## Small molecules identified in tomato (Solanum lycopersicum) by LC-MS/MS

Tomato samples, including ones collected on different days, were extracted in ethanol and analysed by reversed-phase liquid chromatography with positive-mode tandem mass spectrometry. Compounds were named by spectral library matching. Tomato contains steroidal glycoalkaloids such as tomatine, whose aglycone is tomatidine.

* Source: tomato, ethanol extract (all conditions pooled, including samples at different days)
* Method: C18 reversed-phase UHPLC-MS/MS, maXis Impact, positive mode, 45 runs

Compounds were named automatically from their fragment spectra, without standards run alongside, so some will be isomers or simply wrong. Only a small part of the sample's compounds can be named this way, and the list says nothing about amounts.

* Tryptophan  found in 43 of 45 runs
* Feruloylputrescine  found in 35 of 45 runs
* Guanine  found in 16 of 45 runs
* Feruloyltyramine  found in 15 of 45 runs
* Citric acid  found in 14 of 45 runs
* Tyrosine  found in 13 of 45 runs
* 1-beta-D-Glucopyranosyl-tryptophan  found in 12 of 45 runs
* Tomatidine  found in 10 of 45 runs
* Tetrahydroharman-3-carboxylic acid  found in 6 of 45 runs
* N6-Threonylcarbamoyladenosine  found in 5 of 45 runs
* 1-Acetyl-beta-carboline  found in 3 of 45 runs

Feruloylputrescine and feruloyltyramine are hydroxycinnamic acid amides made by plants. Tomatidine is the steroidal alkaloid core of tomatine. Also present are citric acid, a tryptophan glucoside and beta-carboline derivatives of tryptophan.